**Chlorocebus sabaeus RFC3 (Replication factor C subunit 3) [A0A0D9RZ78]**

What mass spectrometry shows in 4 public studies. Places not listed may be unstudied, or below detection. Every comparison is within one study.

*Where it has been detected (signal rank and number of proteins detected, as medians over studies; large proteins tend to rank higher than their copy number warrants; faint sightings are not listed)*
Vero E6 cells	no. 1800 of 5100 (2 studies, 1700 to 1900)
Vero E6 cells (Chlorocebus sabaeus with Severe acute respiratory syndrome coronavirus 2)	no. 1700 of 4400 (3 studies, 1600 to 1800)
COS-7 cells	no. 2300 of 7900 (1 study)